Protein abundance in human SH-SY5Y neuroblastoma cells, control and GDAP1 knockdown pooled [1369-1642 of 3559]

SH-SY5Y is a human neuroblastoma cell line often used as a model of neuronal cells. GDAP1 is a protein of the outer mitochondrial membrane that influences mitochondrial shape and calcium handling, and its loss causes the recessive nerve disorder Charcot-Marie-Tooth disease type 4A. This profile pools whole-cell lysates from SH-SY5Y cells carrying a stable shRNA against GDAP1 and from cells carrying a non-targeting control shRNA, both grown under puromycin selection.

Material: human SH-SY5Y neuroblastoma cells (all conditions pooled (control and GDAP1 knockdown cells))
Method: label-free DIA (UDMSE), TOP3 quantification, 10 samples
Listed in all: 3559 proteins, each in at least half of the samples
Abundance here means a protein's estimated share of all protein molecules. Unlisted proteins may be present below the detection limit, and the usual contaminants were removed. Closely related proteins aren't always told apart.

PPP1R7 (Protein phosphatase 1 regulatory subunit 7): 0.021%
DNAJC10 (DnaJ homolog subfamily C member 10): 0.021%
PPP6R3 (Serine/threonine-protein phosphatase 6 regulatory subunit 3): 0.021%
PHPT1 (14 kDa phosphohistidine phosphatase): 0.021%
SEC24C (Protein transport protein Sec24C): 0.021%
ANKRD17 (Ankyrin repeat domain-containing protein 17): 0.021%
CNPY2 (Protein canopy homolog 2): 0.021%
DDT (D-dopachrome decarboxylase): 0.021%
FAF2 (FAS-associated factor 2): 0.021%
XIRP2 (Xin actin-binding repeat-containing protein 2): 0.021%
SURF4 (Surfeit locus protein 4): 0.021%
RBM27 (RNA-binding protein 27): 0.021%
TIPRL (TIP41-like protein): 0.021%
SHROOM4 (Protein Shroom4): 0.021%
LGALS3BP (Galectin-3-binding protein): 0.021%
SLC25A22 (Mitochondrial glutamate carrier 1): 0.021%
PLOD1 (Procollagen-lysine,2-oxoglutarate 5-dioxygenase 1): 0.021%
TBCD (Tubulin-specific chaperone D): 0.021%
ANKRD24 (Ankyrin repeat domain-containing protein 24): 0.021%, detected in 9 of 10
PRAF2 (PRA1 family protein 2): 0.021%
H1-2 (Histone H1.2): 0.021%
FLNC (Filamin-C): 0.021%
PPIH (Peptidyl-prolyl cis-trans isomerase H): 0.021%
DIS3 (Exosome complex exonuclease RRP44): 0.021%
FRYL (Protein furry homolog-like): 0.02%
SNW1 (SNW domain-containing protein 1): 0.02%
NDUFS5 (NADH dehydrogenase [ubiquinone] iron-sulfur protein 5): 0.02%
IMPA1 (Inositol monophosphatase 1): 0.02%
NPC2 (NPC intracellular cholesterol transporter 2): 0.02%
MTCH2 (Mitochondrial carrier homolog 2): 0.02%
IDI1 (Isopentenyl-diphosphate Delta-isomerase 1): 0.02%
GPS1 (COP9 signalosome complex subunit 1): 0.02%
TRIM25 (E3 ubiquitin/ISG15 ligase TRIM25): 0.02%
PMM2 (Phosphomannomutase 2): 0.02%
ECI1 (Enoyl-CoA delta isomerase 1, mitochondrial): 0.02%
XPOT (Exportin-T): 0.02%
CADPS (Calcium-dependent secretion activator 1): 0.02%
LIMA1 (LIM domain and actin-binding protein 1): 0.02%
ABCA12 (Glucosylceramide transporter ABCA12): 0.02%
GIPC1 (PDZ domain-containing protein GIPC1): 0.02%
GMFB (Glia maturation factor beta): 0.02%
CEP295 (Centrosomal protein of 295 kDa): 0.02%
ELAVL3 (ELAV-like protein 3): 0.02%
SUGT1 (Protein SGT1 homolog): 0.02%
DNAJC8 (DnaJ homolog subfamily C member 8): 0.02%
CTNNB1 (Catenin beta-1): 0.02%
ATP6V1E1 (V-type proton ATPase subunit E 1): 0.02%
COPE (Coatomer subunit epsilon): 0.02%
POLR2E (DNA-directed RNA polymerases I, II, and III subunit RPABC1): 0.02%
LAMB1 (Laminin subunit beta-1): 0.02%
LANCL1 (Glutathione S-transferase LANCL1): 0.02%
TXNDC12 (Thioredoxin domain-containing protein 12): 0.02%
PPP1R14B (Protein phosphatase 1 regulatory subunit 14B): 0.02%
MYH4 (Myosin-4): 0.02%
IDE (Insulin-degrading enzyme): 0.02%
RFTN1 (Raftlin): 0.02%
MTOR (Serine/threonine-protein kinase mTOR): 0.02%
AK3 (GTP:AMP phosphotransferase AK3, mitochondrial): 0.02%
PSD (PH and SEC7 domain-containing protein 1): 0.02%
NDUFA10 (NADH dehydrogenase [ubiquinone] 1 alpha subcomplex subunit 10, mitochondrial): 0.02%
MRPL4 (Large ribosomal subunit protein uL4m): 0.02%
DCX (Neuronal migration protein doublecortin): 0.02%
SAMM50 (Sorting and assembly machinery component 50 homolog): 0.02%
CFAP74 (Cilia- and flagella-associated protein 74): 0.02%
PGM2 (Phosphopentomutase): 0.02%
TXNRD1 (Thioredoxin reductase 1, cytoplasmic): 0.02%
POLR2B (DNA-directed RNA polymerase II subunit RPB2): 0.02%
LPCAT2 (Lysophosphatidylcholine acyltransferase 2): 0.02%
NUP155 (Nuclear pore complex protein Nup155): 0.02%
FLOT1 (Flotillin-1): 0.02%
COPG1 (Coatomer subunit gamma-1): 0.02%
VPS13C (Intermembrane lipid transfer protein VPS13C): 0.02%
EDF1 (Endothelial differentiation-related factor 1): 0.02%
TTC21A (Tetratricopeptide repeat protein 21A): 0.02%
DNAJC7 (DnaJ homolog subfamily C member 7): 0.02%
BAG6 (Large proline-rich protein BAG6): 0.02%
XPR1 (Solute carrier family 53 member 1): 0.02%
CLNS1A (Methylosome subunit pICln): 0.02%
SMARCB1 (SWI/SNF-related matrix-associated actin-dependent regulator of chromatin subfamily B member 1): 0.02%
TRIO (Triple functional domain protein): 0.02%
CHTOP (Chromatin target of PRMT1 protein): 0.02%
CMPK1 (UMP-CMP kinase): 0.02%
HYDIN (Hydrocephalus-inducing protein homolog): 0.02%
BZW2 (eIF5-mimic protein 1): 0.02%
CROCC (Rootletin): 0.02%
UBL4A (Ubiquitin-like protein 4A): 0.019%
GATD3 (Glutamine amidotransferase-like class 1 domain-containing protein 3, mitochondrial): 0.019%
DKC1 (H/ACA ribonucleoprotein complex subunit DKC1): 0.019%
AIP (AH receptor-interacting protein): 0.019%
CHD2 (Chromodomain-helicase-DNA-binding protein 2): 0.019%
SEC61A1 (Protein transport protein Sec61 subunit alpha isoform 1): 0.019%
MRPL11 (Large ribosomal subunit protein uL11m): 0.019%
PAM16 (Mitochondrial import inner membrane translocase subunit TIM16): 0.019%
ACTA1 (Actin, alpha skeletal muscle): 0.019%
FTH1 (Ferritin heavy chain): 0.019%
IK (Protein Red): 0.019%
CEP350 (Centrosome-associated protein 350): 0.019%
CRK (Adapter molecule crk): 0.019%
PIK3CA (Phosphatidylinositol 4,5-bisphosphate 3-kinase catalytic subunit alpha isoform): 0.019%
KCNH5 (Voltage-gated delayed rectifier potassium channel KCNH5): 0.019%
SLC25A1 (Tricarboxylate transport protein, mitochondrial): 0.019%
COX17 (Cytochrome c oxidase copper chaperone): 0.019%
NAT14 (Probable N-acetyltransferase 14): 0.019%
PDCD4 (Programmed cell death protein 4): 0.019%
PIN4 (Peptidyl-prolyl cis-trans isomerase NIMA-interacting 4): 0.019%
BDH2 (Dehydrogenase/reductase SDR family member 6): 0.019%
SLC2A1 (Solute carrier family 2, facilitated glucose transporter member 1): 0.019%, detected in 9 of 10
COX6C (Cytochrome c oxidase subunit 6C): 0.019%
PSMB6 (Proteasome subunit beta type-6): 0.019%
PLCG1 (1-phosphatidylinositol 4,5-bisphosphate phosphodiesterase gamma-1): 0.019%
DNAH11 (Dynein axonemal heavy chain 11): 0.019%
HP1BP3 (Heterochromatin protein 1-binding protein 3): 0.019%
NHP2 (H/ACA ribonucleoprotein complex subunit 2): 0.019%
CPOX (Oxygen-dependent coproporphyrinogen-III oxidase, mitochondrial): 0.019%
GLUD2 (Glutamate dehydrogenase 2, mitochondrial): 0.019%
UBA6 (Ubiquitin-like modifier-activating enzyme 6): 0.019%
KPNA6 (Importin subunit alpha-7): 0.019%
NDUFV1 (NADH dehydrogenase [ubiquinone] flavoprotein 1, mitochondrial): 0.019%
NOP2 (28S rRNA (cytosine(4447)-C(5))-methyltransferase): 0.019%
SYNPO2 (Synaptopodin-2): 0.019%
APEH (Acylamino-acid-releasing enzyme): 0.019%
EEF1E1 (Eukaryotic translation elongation factor 1 epsilon-1): 0.019%
BRWD3 (Bromodomain and WD repeat-containing protein 3): 0.019%
STAG1 (Cohesin subunit SA-1): 0.019%
TCAF1 (TRPM8 channel-associated factor 1): 0.019%
DTYMK (Thymidylate kinase): 0.019%
BIRC6 (Dual E2 ubiquitin-conjugating enzyme/E3 ubiquitin-protein ligase BIRC6): 0.019%
DIABLO (Diablo IAP-binding mitochondrial protein): 0.019%
TMED4 (Transmembrane emp24 domain-containing protein 4): 0.019%
KCTD9 (BTB/POZ domain-containing protein KCTD9): 0.019%
MYO7B (Unconventional myosin-VIIb): 0.019%
ATE1 (Arginyl-tRNA--protein transferase 1): 0.019%
SPECC1 (Cytospin-B): 0.019%
DNAJB6 (DnaJ homolog subfamily B member 6): 0.019%
JAGN1 (Protein jagunal homolog 1): 0.019%
ACIN1 (Apoptotic chromatin condensation inducer in the nucleus): 0.019%
MICOS13 (MICOS complex subunit MIC13): 0.019%
BLM (RecQ-like DNA helicase BLM): 0.019%
SMARCA4 (SWI/SNF-related matrix-associated actin-dependent regulator of chromatin subfamily A member 4): 0.019%
VIRMA (Protein virilizer homolog): 0.019%
PSMD8 (26S proteasome non-ATPase regulatory subunit 8): 0.019%
CACNA2D1 (Voltage-dependent calcium channel subunit alpha-2/delta-1): 0.019%
CEP290 (Centrosomal protein of 290 kDa): 0.019%
UBR4 (E3 ubiquitin-protein ligase UBR4): 0.019%
PRPF4 (U4/U6 small nuclear ribonucleoprotein Prp4): 0.019%
RABL6 (Rab-like protein 6): 0.019%
TPD52 (Tumor protein D52): 0.019%
DES (Desmin): 0.019%
SLC25A11 (Mitochondrial 2-oxoglutarate/malate carrier protein): 0.019%
STUB1 (E3 ubiquitin-protein ligase CHIP): 0.018%
AP2M1 (AP-2 complex subunit mu): 0.018%
NDUFB11 (NADH dehydrogenase [ubiquinone] 1 beta subcomplex subunit 11, mitochondrial): 0.018%
TECR (Very-long-chain enoyl-CoA reductase): 0.018%, detected in 9 of 10
SMARCC2 (SWI/SNF complex subunit SMARCC2): 0.018%
PTPRB (Receptor-type tyrosine-protein phosphatase beta): 0.018%
LUC7L (Putative RNA-binding protein Luc7-like 1): 0.018%
ATAD3A (ATPase family AAA domain-containing protein 3A): 0.018%
PSPC1 (Paraspeckle component 1): 0.018%
H1-6 (Histone H1t): 0.018%
MAGED1 (Melanoma-associated antigen D1): 0.018%
PRPF3 (U4/U6 small nuclear ribonucleoprotein Prp3): 0.018%
TM9SF2 (Transmembrane 9 superfamily member 2): 0.018%
SLC1A5 (Neutral amino acid transporter B(0)): 0.018%
MYBBP1A (Myb-binding protein 1A): 0.018%
GLG1 (Golgi apparatus protein 1): 0.018%
NTPCR (Cancer-related nucleoside-triphosphatase): 0.018%
MECOM (Histone-lysine N-methyltransferase MECOM): 0.018%
TRMT112 (Multifunctional methyltransferase subunit TRM112-like protein): 0.018%
FAM120A (Constitutive coactivator of PPAR-gamma-like protein 1): 0.018%
CPT1A (Carnitine O-palmitoyltransferase 1, liver isoform): 0.018%
DCXR (L-xylulose reductase): 0.018%
GNL1 (Guanine nucleotide-binding protein-like 1): 0.018%
NAPA (Alpha-soluble NSF attachment protein): 0.018%
CAT (Catalase): 0.018%
ABCB1 (ATP-dependent translocase ABCB1): 0.018%
AP3D1 (AP-3 complex subunit delta-1): 0.018%
NLN (Neurolysin, mitochondrial): 0.018%
TIMM50 (Mitochondrial import inner membrane translocase subunit TIM50): 0.018%
KIF5C (Kinesin heavy chain isoform 5C): 0.018%
ANK3 (Ankyrin-3): 0.018%
CYB5B (Cytochrome b5 type B): 0.018%
TSC2 (Tuberin): 0.018%
PPP3CA (Protein phosphatase 3 catalytic subunit alpha): 0.018%
EIF2B1 (Translation initiation factor eIF2B subunit alpha): 0.018%
SEC31A (Protein transport protein Sec31A): 0.018%
COPG2 (Coatomer subunit gamma-2): 0.018%
FKBP5 (Peptidyl-prolyl cis-trans isomerase FKBP5): 0.018%
RALA (Ras-related protein Ral-A): 0.018%
UROD (Uroporphyrinogen decarboxylase): 0.018%
PNN (Pinin): 0.018%
CORO7 (Coronin-7): 0.018%
NDUFA4 (Cytochrome c oxidase subunit NDUFA4): 0.018%
POLQ (DNA polymerase theta): 0.018%
BSG (Basigin): 0.018%
ALDOB (Fructose-bisphosphate aldolase B): 0.018%
CYGB (Cytoglobin): 0.018%
CUL4A (Cullin-4A): 0.018%
CUL4B (Cullin-4B): 0.018%
UBTF (Nucleolar transcription factor 1): 0.018%
GLUL (Glutamine synthetase): 0.018%
ZNF207 (BUB3-interacting and GLEBS motif-containing protein ZNF207): 0.018%
TMED5 (Transmembrane emp24 domain-containing protein 5): 0.018%
CTNNAL1 (Alpha-catulin): 0.018%
WDR12 (Ribosome biogenesis protein WDR12): 0.018%
MAT2B (Methionine adenosyltransferase 2 subunit beta): 0.018%
GLIPR2 (Golgi-associated plant pathogenesis-related protein 1): 0.018%
ARID4A (AT-rich interactive domain-containing protein 4A): 0.018%
ATP13A1 (Endoplasmic reticulum transmembrane helix translocase): 0.018%
DAZAP1 (DAZ-associated protein 1): 0.018%
JPT2 (Jupiter microtubule associated homolog 2): 0.018%, detected in 9 of 10
SI (Sucrase-isomaltase, intestinal): 0.018%, detected in 9 of 10
SKIC3 (Superkiller complex protein 3): 0.017%
CTBP2 (C-terminal-binding protein 2): 0.017%
KMT2A (Histone-lysine N-methyltransferase 2A): 0.017%
POLN (DNA polymerase nu): 0.017%
PCLO (Protein piccolo): 0.017%
MRPL50 (Large ribosomal subunit protein mL50): 0.017%
BSN (Protein bassoon): 0.017%
REEP5 (Receptor expression-enhancing protein 5): 0.017%
FKBP10 (Peptidyl-prolyl cis-trans isomerase FKBP10): 0.017%
U2SURP (U2 snRNP-associated SURP motif-containing protein): 0.017%
SEPHS1 (Selenide, water dikinase 1): 0.017%, detected in 9 of 10
ATP6V1C1 (V-type proton ATPase subunit C 1): 0.017%
TIMM13 (Mitochondrial import inner membrane translocase subunit Tim13): 0.017%
GPKOW (G-patch domain and KOW motifs-containing protein): 0.017%
HSPA2 (Heat shock-related 70 kDa protein 2): 0.017%
RAD23A (UV excision repair protein RAD23 homolog A): 0.017%
CNOT1 (CCR4-NOT transcription complex subunit 1): 0.017%
RHOG (Rho-related GTP-binding protein RhoG): 0.017%
ATP1A3 (Sodium/potassium-transporting ATPase subunit alpha-3): 0.017%
GAA (Lysosomal alpha-glucosidase): 0.017%
CPS1 (Carbamoyl-phosphate synthase [ammonia], mitochondrial): 0.017%
FARSA (Phenylalanine--tRNA ligase alpha subunit): 0.017%
ATP5F1EP2 (ATP synthase subunit epsilon-like protein, mitochondrial): 0.017%
DHCR24 (Delta(24)-sterol reductase): 0.017%
RPL36AL (Ribosomal protein eL42-like): 0.017%
SLC7A5 (Large neutral amino acids transporter small subunit 1): 0.017%
PPP2R5D (Serine/threonine-protein phosphatase 2A 56 kDa regulatory subunit delta isoform): 0.017%
KIF27 (Kinesin-like protein KIF27): 0.017%
EXOSC8 (Exosome complex component RRP43): 0.017%
MRPL21 (Large ribosomal subunit protein bL21m): 0.017%
RAC3 (Ras-related C3 botulinum toxin substrate 3): 0.017%
PPIL1 (Peptidyl-prolyl cis-trans isomerase-like 1): 0.017%
DHX30 (ATP-dependent RNA helicase DHX30): 0.017%
MYO6 (Unconventional myosin-VI): 0.017%
BID (BH3-interacting domain death agonist): 0.017%
TOR1AIP1 (Torsin-1A-interacting protein 1): 0.017%
DRG1 (Developmentally-regulated GTP-binding protein 1): 0.017%
IGF2R (Cation-independent mannose-6-phosphate receptor): 0.017%
CTNNA2 (Catenin alpha-2): 0.017%
HSPG2 (Basement membrane-specific heparan sulfate proteoglycan core protein): 0.017%
STK24 (Serine/threonine-protein kinase 24): 0.017%
FTO (Alpha-ketoglutarate-dependent dioxygenase FTO): 0.017%
KIF5A (Kinesin heavy chain isoform 5A): 0.017%
UPF1 (Regulator of nonsense transcripts 1): 0.017%
TYMS (Thymidylate synthase): 0.017%
KIDINS220 (Kinase D-interacting substrate of 220 kDa): 0.017%
TOP2B (DNA topoisomerase 2-beta): 0.017%
A8MVM7 (Putative uncharacterized protein ENSP00000382790): 0.017%, detected in 9 of 10
RHOT2 (Mitochondrial Rho GTPase 2): 0.017%
PRKRA (Interferon-inducible double-stranded RNA-dependent protein kinase activator A): 0.017%
UQCRFS1 (Cytochrome b-c1 complex subunit Rieske, mitochondrial): 0.017%
UTP20 (Small subunit processome component 20 homolog): 0.017%
DFFA (DNA fragmentation factor subunit alpha): 0.017%
ARPC5 (Actin-related protein 2/3 complex subunit 5): 0.017%
SMC4 (Structural maintenance of chromosomes protein 4): 0.017%
RANBP3 (Ran-binding protein 3): 0.017%
NEFH (Neurofilament heavy polypeptide): 0.017%
CPSF3 (Cleavage and polyadenylation specificity factor subunit 3): 0.017%
NT5DC2 (5'-nucleotidase domain-containing protein 2): 0.017%
PGAM5 (Serine/threonine-protein phosphatase PGAM5, mitochondrial): 0.017%
RRBP1 (Ribosome-binding protein 1): 0.017%
RAB5A (Ras-related protein Rab-5A): 0.017%, detected in 9 of 10
FARSB (Phenylalanine--tRNA ligase beta subunit): 0.017%